**Metabolites in untreated Plasmodium falciparum Dd2 trophozoite-infected red blood cells**

Red blood cells infected with trophozoite-stage Plasmodium falciparum of the chloroquine-resistant Dd2 strain were enriched magnetically and extracted in cold methanol. Polar metabolites were measured by targeted reversed-phase LC-MS in negative ion mode. Dd2 carries a mutant form of the chloroquine resistance transporter PfCRT.

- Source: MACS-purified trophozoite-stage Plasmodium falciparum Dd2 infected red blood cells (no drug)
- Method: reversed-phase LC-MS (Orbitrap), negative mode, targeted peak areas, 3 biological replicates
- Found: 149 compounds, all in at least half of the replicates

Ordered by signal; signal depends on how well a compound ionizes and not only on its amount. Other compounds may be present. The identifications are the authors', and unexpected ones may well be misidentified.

Glutamic acid; dGTP or ATP; Lactic acid; Aspartic acid; 3-Phosphoglyceric acid; Glutathione disulfide; Malic acid; UTP; NAD+; Glutathione; Cytidine; Citric acid or Isocitric acid; Leucine; Hexose; Succinic acid or Methylmalonic acid; dGDP or ADP.
UDP-glucose; Isoleucine; CTP; 2-Oxoglutaric acid; Phenylalanine; UDP-N-acetylglucosamine; Glycerol 3-phosphate; GTP; Hypoxanthine; Fructose 1,6-bisphosphate; IMP; Glutamine; Hexose phosphate; Tyrosine; CDP-ethanolamine; Pyroglutamic acid.
dTTP; Phosphoenolpyruvic acid; Valine; Pro-Asp; Gluconic acid; UMP; 4-Phosphopantothenic acid; Methionine; 6-Phosphogluconic acid; Proline; Pro-Glu; Pro-Glu-Glu; dGMP or AMP; Sedoheptulose 1-phosphate or Sedoheptulose 7-phosphate; Asp-Leu-Ser; dATP.
GABA; Tryptophan; Maleic acid; GMP; Gluconolactone; UDP; XMP; Phosphoserine; Nicotinic acid mononucleotide; NADP+; dCTP; Asparagine; CMP; Ribose 5-phosphate; Asp-Leu-His; Glucose 1-phosphate.
N-Carbamoylaspartic acid; Ribose phosphate; Pyrophosphate; Threonine or Homoserine; Pyridoxine; N-Acetylglutamic acid; Histidine; Aconitic acid; CDP; GDP; Hydroxyproline or Aminolevulinic acid; NADPH; Dihydroxyacetone phosphate; UDP-glucuronic acid; Folic acid; NMN.
Decanoyl-CoA; Arginine; dTDP; PRPP; Ribose; myo-Inositol; Acetyl-CoA; Val-Asp; Ser-Asp; Sedoheptulose 1,7-bisphosphate; 4-Pyridoxic acid; Alanine or Sarcosine; Guanine; Ser-Asp-Leu; Fumaric acid; Lysine.
Pro-Val-Asn-Phe; Thiamine; N-Acetylornithine; N-Acetylalanine; Citraconic acid; dCMP; Ornithine; His-Val-Asp-Asp; FAD; N-Acetylaspartic acid; Pro-Glu-Glu-Lys; ADP-glucose; S-Adenosylhomocysteine; Acetyllysine; Ribulose 5-phosphate; Nicotinic acid.
N-Acetylglucosamine 1-phosphate or N-Acetylglucosamine 6-phosphate; Erythrose 4-phosphate; CDP-choline; dCDP; dTMP; Octulose bisphosphate; Dihydroorotic acid; CoA; Thiamine pyrophosphate; NADH; Xanthosine; dAMP; Val-Asp-Pro-Val-Asn-Phe; Pro-Thr-Thr; cCMP; Glu-Val.
cAMP; N-Acetylglutamine; Myristoyl-CoA; Creatine; Leu-Asp; Succinyl-CoA or Methylmalonyl-CoA; Argininosuccinic acid; cGMP; 4-Phosphopantetheine; Riboflavin; Taurine; Glucosamine 1-phosphate or Glucosamine 6-phosphate; FMN; Cystine; Indole; 5'-Methylthioadenosine.
IDP; Orotidine 5'-monophosphate; Asp-Ala-Leu; Uridine; dUMP.

Glutamate, ATP (not resolved from dGTP), lactate and aspartate lead, and glycolytic intermediates and glutathione in both reduced and oxidised forms are prominent. The extract mixes host red cell and parasite metabolites. Peptides such as Pro-Asp, Pro-Glu and Asp-Leu-Ser are likely products of hemoglobin digestion.